== VIT_02s0012g02050 (Plastid lipid-associated protein/fibrillin conserved domain-containing protein) in Vitis vinifera [F6HT52] ==

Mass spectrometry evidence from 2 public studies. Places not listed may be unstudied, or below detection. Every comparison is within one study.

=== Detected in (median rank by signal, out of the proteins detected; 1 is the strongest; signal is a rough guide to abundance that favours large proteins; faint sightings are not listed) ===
- leaf (Vitis vinifera with Grapevine red blotch virus)	#230 of 3000 (1 study)
- leaf	#240 of 2900 (1 study)
- young leaf	#400 of 2400 (1 study)
- young leaf (Vitis vinifera with Grapevine red blotch virus)	#410 of 2400 (1 study)
- leaf petiole (Vitis vinifera with Grapevine red blotch virus)	#1800 of 4000 (1 study)
- leaf petiole	#1800 of 3900 (1 study)

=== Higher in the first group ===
- post-veraison vs pre-veraison — berry mesocarp of Niagara Rosada grapevine — 2.8× (n=3)
- post-veraison vs veraison — berry mesocarp of Niagara Rosada grapevine — 2.1× (n=3)